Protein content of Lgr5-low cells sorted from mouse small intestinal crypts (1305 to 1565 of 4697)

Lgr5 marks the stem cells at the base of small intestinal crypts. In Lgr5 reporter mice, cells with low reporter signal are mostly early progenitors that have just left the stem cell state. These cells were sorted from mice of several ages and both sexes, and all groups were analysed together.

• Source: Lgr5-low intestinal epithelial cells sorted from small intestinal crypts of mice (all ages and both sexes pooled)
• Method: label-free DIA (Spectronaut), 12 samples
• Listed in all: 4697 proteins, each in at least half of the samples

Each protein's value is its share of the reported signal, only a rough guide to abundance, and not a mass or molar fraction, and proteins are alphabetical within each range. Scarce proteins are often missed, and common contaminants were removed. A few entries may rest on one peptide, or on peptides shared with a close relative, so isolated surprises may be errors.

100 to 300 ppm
symbol,protein
Acin1,Apoptotic chromatin condensation inducer in the nucleus
Add3,Gamma-adducin
As3mt,Arsenite methyltransferase
Bax,Apoptosis regulator BAX
Bcat2,"Branched-chain-amino-acid aminotransferase, mitochondrial"
Casp8,Caspase-8
Cgn,Cingulin
Chchd2,Coiled-coil-helix-coiled-coil-helix domain-containing protein 2
Cstf2,Cleavage stimulation factor subunit 2
Derl1,Derlin-1
Dglucy,"D-glutamate cyclase, mitochondrial"
Dnajb11,DnaJ homolog subfamily B member 11
Dpyd,Dihydropyrimidine dehydrogenase [NADP(+)]
Efl1,Elongation factor-like GTPase 1
Gclm,Glutamate--cysteine ligase regulatory subunit
Hcfc1,Host cell factor 1
Hmgcs1,"Hydroxymethylglutaryl-CoA synthase, cytoplasmic"
Iap,Intestinal-type alkaline phosphatase
Isoc1,Isochorismatase domain-containing protein 1
Jpt1,Jupiter microtubule associated homolog 1
Mal2,Protein MAL2
Mecr,"Enoyl-[acyl-carrier-protein] reductase, mitochondrial"
Mrpl11,Large ribosomal subunit protein uL11m
Mrpl23,Large ribosomal subunit protein uL23m
Mrpl40,Large ribosomal subunit protein mL40
Mrpl49,Large ribosomal subunit protein mL49
Naprt,Nicotinate phosphoribosyltransferase
Ncstn,Nicastrin
Ndufs6,"NADH dehydrogenase [ubiquinone] iron-sulfur protein 6, mitochondrial"
Nipsnap3b,Protein NipSnap homolog 3B
Odr4,Protein odr-4 homolog
Ostf1,Osteoclast-stimulating factor 1
Oxa1l,Mitochondrial inner membrane protein OXA1L
Pacsin2,Protein kinase C and casein kinase substrate in neurons protein 2
Pdcd6,Programmed cell death protein 6
Pdlim5,PDZ and LIM domain protein 5
Pitrm1,"Presequence protease, mitochondrial"
Psmd2,26S proteasome non-ATPase regulatory subunit 2
Psmd5,26S proteasome non-ATPase regulatory subunit 5
Purb,Transcriptional regulator protein Pur-beta
Rps15,Small ribosomal subunit protein uS19
RTRAF,"RNA transcription, translation and transport factor protein"
Sec11a,Signal peptidase complex catalytic subunit SEC11A
Sec13,Protein SEC13 homolog
Sirt4,"NAD-dependent protein lipoamidase sirtuin-4, mitochondrial"
Skp1,S-phase kinase-associated protein 1
Slc25a20,Mitochondrial carnitine/acylcarnitine carrier protein
Snw1,SNW domain-containing protein 1
Src,Proto-oncogene tyrosine-protein kinase Src
Tbcb,Tubulin-folding cofactor B
Tmem263,Transmembrane protein 263
Tnpo1,Transportin-1
Tpp2,Tripeptidyl-peptidase 2
Trmt112,Multifunctional methyltransferase subunit TRM112-like protein
Tst,Thiosulfate sulfurtransferase
Tuba1c,Tubulin alpha-1C chain
Tubb2b,Tubulin beta-2B chain
Ubap2l,Ubiquitin-associated protein 2-like
Ube2m,NEDD8-conjugating enzyme Ubc12
Ufc1,Ubiquitin-fold modifier-conjugating enzyme 1
Ugt2a3,UDP-glucuronosyltransferase 2A3
Vapb,Vesicle-associated membrane protein-associated protein B
Vasp,Vasodilator-stimulated phosphoprotein
Vim,Vimentin
Ykt6,Synaptobrevin homolog YKT6

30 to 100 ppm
gene,name
Aamdc,Mth938 domain-containing protein
Acot1,Acyl-coenzyme A thioesterase 1
Acp6,Lysophosphatidic acid phosphatase type 6
Actl6a,Actin-like protein 6A
Adam10,Disintegrin and metalloproteinase domain-containing protein 10
Akr1b7,Aldo-keto reductase family 1 member B7
Aoc1,Diamine oxidase [copper-containing]
Ap2b1,AP-2 complex subunit beta
Ap3b1,AP-3 complex subunit beta-1
Arf6,ADP-ribosylation factor 6
Arfgap3,ADP-ribosylation factor GTPase-activating protein 3
Armc10,Armadillo repeat-containing protein 10
Arpc5l,Actin-related protein 2/3 complex subunit 5-like protein
Arpp19,cAMP-regulated phosphoprotein 19
Atl2,Atlastin-2
Atosa,Atos homolog protein A
Atp8b1,Phospholipid-transporting ATPase IC
Atxn2l,Ataxin-2-like protein
Avil,Advillin
Blvrb,Flavin reductase (NADPH)
Bola1,BolA-like protein 1
Bphl,Serine hydrolase BPHL
Capns1,Calpain small subunit 1
Cast,Calpastatin
Cbx1,Chromobox protein homolog 1
Cd74,H-2 class II histocompatibility antigen gamma chain
Cdk2,Cyclin-dependent kinase 2
Chd4,Chromodomain-helicase-DNA-binding protein 4
Cisd1,CDGSH iron-sulfur domain-containing protein 1
Cldn15,Claudin-15
Clns1a,Methylosome subunit pICln
Cmc1,COX assembly mitochondrial protein homolog
Cyp2d26,Cytochrome P450 2D26
Cyp4f14,Leukotriene-B4 omega-hydroxylase 3
Cyp4v2,Cytochrome P450 4V2
Dclk2,Serine/threonine-protein kinase DCLK2
Dhrs7,Dehydrogenase/reductase SDR family member 7
Disp2,Protein dispatched homolog 2
Dnah3,Dynein axonemal heavy chain 3
Dnajc10,DnaJ homolog subfamily C member 10
Dnm1l,Dynamin-1-like protein
Dnmt1,DNA (cytosine-5)-methyltransferase 1
Dpm1,Dolichol-phosphate mannosyltransferase subunit 1
Eif2b5,Translation initiation factor eIF2B subunit epsilon
Eif3m,Eukaryotic translation initiation factor 3 subunit M
Eif4g2,Eukaryotic translation initiation factor 4 gamma 2
Eif5b,Eukaryotic translation initiation factor 5B
Enpp4,Bis(5'-adenosyl)-triphosphatase enpp4
Eps8l3,Epidermal growth factor receptor kinase substrate 8-like protein 3
Faf1,FAS-associated factor 1
Fam234a,Protein FAM234A
Fmo5,Flavin-containing monooxygenase 5
Fuca1,Tissue alpha-L-fucosidase
Fuom,Fucose mutarotase
Gipc2,PDZ domain-containing protein GIPC2
Glg1,Golgi apparatus protein 1
Grb2,Growth factor receptor-bound protein 2
Gstz1,Maleylacetoacetate isomerase
Gtpbp1,GTP-binding protein 1
H2-Aa,"H-2 class II histocompatibility antigen, A-B alpha chain"
Hacd3,Very-long-chain (3R)-3-hydroxyacyl-CoA dehydratase 3
Hexa,Beta-hexosaminidase subunit alpha
Hexb,Beta-hexosaminidase subunit beta
Higd2a,HIG1 domain family member 2A
Hk2,Hexokinase-2
Ifi35,Interferon-induced 35 kDa protein homolog
Ilf3,Interleukin enhancer-binding factor 3
Itpa,Inosine triphosphate pyrophosphatase
Klc4,Kinesin light chain 4
Lrba,Lipopolysaccharide-responsive and beige-like anchor protein
Lrrc47,Leucine-rich repeat-containing protein 47
Lsm5,U6 snRNA-associated Sm-like protein LSm5
Lsm6,U6 snRNA-associated Sm-like protein LSm6
M6pr,Cation-dependent mannose-6-phosphate receptor
Mccc1,"Methylcrotonoyl-CoA carboxylase subunit alpha, mitochondrial"
Mccc2,"Methylcrotonoyl-CoA carboxylase beta chain, mitochondrial"
Mdp1,Magnesium-dependent phosphatase 1
Mesd,LRP chaperone MESD
Mon2,Protein MON2 homolog
Mpdu1,Mannose-P-dolichol utilization defect 1 protein
Mrpl15,Large ribosomal subunit protein uL15m
Mrpl37,Large ribosomal subunit protein mL37
Mrpl38,Large ribosomal subunit protein mL38
Mrpl41,Large ribosomal subunit protein mL41
Mrpl50,Large ribosomal subunit protein mL50
Mrps15,Small ribosomal subunit protein uS15m
Mrps24,Small ribosomal subunit protein uS3m
Mrps9,Small ribosomal subunit protein uS9m
Msh6,DNA mismatch repair protein Msh6
Mta2,Metastasis-associated protein MTA2
Mtap,S-methyl-5'-thioadenosine phosphorylase
Mtdh,Protein LYRIC
Mthfd1l,"Monofunctional C1-tetrahydrofolate synthase, mitochondrial"
Mtrex,Exosome RNA helicase MTR4
Mtx1,Metaxin-1
Nampt,Nicotinamide phosphoribosyltransferase
Ncln,BOS complex subunit NCLN
Ndufab1,"Acyl carrier protein, mitochondrial"
Ndufb1,NADH dehydrogenase [ubiquinone] 1 beta subcomplex subunit 1
Ndufb6,NADH dehydrogenase [ubiquinone] 1 beta subcomplex subunit 6
Nedd8,Ubiquitin-like protein NEDD8
Niban2,Protein Niban 2
Nit2,Omega-amidase NIT2
Nop2,28S rRNA (cytosine-C(5))-methyltransferase
Nudt21,Cleavage and polyadenylation specificity factor subunit 5
Nudt5,ADP-sugar pyrophosphatase
Ociad1,OCIA domain-containing protein 1
Osbp,Oxysterol-binding protein 1
Pabir2/Pabir1,PABIR family member 2
Papss1,Bifunctional 3'-phosphoadenosine 5'-phosphosulfate synthase 1
Pcyox1,Prenylcysteine oxidase 1
Pecr,Peroxisomal trans-2-enoyl-CoA reductase
Pfdn2,Prefoldin subunit 2
Piezo2,Piezo-type mechanosensitive ion channel component 2
Pigk,GPI-anchor transamidase
Plbd1,Phospholipase B-like 1
Plekha6,Pleckstrin homology domain-containing family A member 6
Pmpca,Mitochondrial-processing peptidase subunit alpha
Pnpo,Pyridoxine-5'-phosphate oxidase
Pon2,Serum paraoxonase/arylesterase 2
Ppif,"Peptidyl-prolyl cis-trans isomerase F, mitochondrial"
Ppp1cc,Serine/threonine-protein phosphatase PP1-gamma catalytic subunit
Ppt1,Palmitoyl-protein thioesterase 1
Pqbp1,Polyglutamine-binding protein 1
Prmt5,Protein arginine N-methyltransferase 5
Prrc1,Protein PRRC1
Psmb3,Proteasome subunit beta type-3
Psmd8,26S proteasome non-ATPase regulatory subunit 8
Psmd9,26S proteasome non-ATPase regulatory subunit 9
Psme3,Proteasome activator complex subunit 3
Ptrh2,"Peptidyl-tRNA hydrolase 2, mitochondrial"
Pura,Transcriptional activator protein Pur-alpha
Pycr2,Pyrroline-5-carboxylate reductase 2
Qsox1,Sulfhydryl oxidase 1
Rab35,Ras-related protein Rab-35
Ranbp2,E3 SUMO-protein ligase RanBP2
Raver1,Ribonucleoprotein PTB-binding 1
Rbm25,RNA-binding protein 25
Rfc2,Replication factor C subunit 2
Rhoa,Transforming protein RhoA
Rida,2-iminobutanoate/2-iminopropanoate deaminase
Rmdn3,Regulator of microtubule dynamics protein 3
Rpa1,Replication protein A 70 kDa DNA-binding subunit
Rpl39,Large ribosomal subunit protein eL39
Rsl1d1,Ribosomal L1 domain-containing protein 1
S100a11,Protein S100-A11
Safb2,Scaffold attachment factor B2
Sbds,Ribosome maturation protein SBDS
Sec14l2,SEC14-like protein 2
Sec24a,Protein transport protein Sec24A
Selenom,Selenoprotein M
Septin10,Septin-10
Septin9,Septin-9
Sf3a1,Splicing factor 3A subunit 1
Sf3b6,Splicing factor 3B subunit 6
Sfxn3,Sideroflexin-3
Slc25a13,"Electrogenic aspartate/glutamate antiporter SLC25A13, mitochondrial"
Slc25a22,Mitochondrial glutamate carrier 1
Slc25a24,Mitochondrial adenyl nucleotide antiporter SLC25A24
Slc27a2,Long-chain fatty acid transport protein 2
Slc39a7,Zinc transporter SLC39A7
Smc3,Structural maintenance of chromosomes protein 3
Snrnp40,U5 small nuclear ribonucleoprotein 40 kDa protein
Srrm1,Serine/arginine repetitive matrix protein 1
Stat1,Signal transducer and activator of transcription 1
Stk24,Serine/threonine-protein kinase 24
Sumo1,Small ubiquitin-related modifier 1
Tbc1d15,TBC1 domain family member 15
Tcea1,Transcription elongation factor A protein 1
Tcerg1,Transcription elongation regulator 1
Tf,Serotransferrin
Thrap3,Thyroid hormone receptor-associated protein 3
Thumpd1,THUMP domain-containing protein 1
Timm9,Mitochondrial import inner membrane translocase subunit Tim9
Tln1,Talin-1
Tma7,Translation machinery-associated protein 7
Tmem14c,Transmembrane protein 14C
Tmem33,Transmembrane protein 33
Tmx1,Thioredoxin-related transmembrane protein 1
Tpp1,Tripeptidyl-peptidase 1
Tpr,Nucleoprotein TPR
Tra2a,Transformer-2 protein homolog alpha
Uap1,UDP-N-acetylhexosamine pyrophosphorylase
Uap1l1,UDP-N-acetylhexosamine pyrophosphorylase-like protein 1
Ubqln1,Ubiquilin-1
Ubtf,Nucleolar transcription factor 1
Uchl5,Ubiquitin carboxyl-terminal hydrolase isozyme L5
Uso1,General vesicular transport factor p115
Usp7,Ubiquitin carboxyl-terminal hydrolase 7
Vamp2,Vesicle-associated membrane protein 2
Vps29,Vacuolar protein sorting-associated protein 29
Vwa5a,von Willebrand factor A domain-containing protein 5A
Wdr3,WD repeat-containing protein 3
Xpo1,Exportin-1
Xrn2,5'-3' exoribonuclease 2
Zc3hav1,Zinc finger CCCH-type antiviral protein 1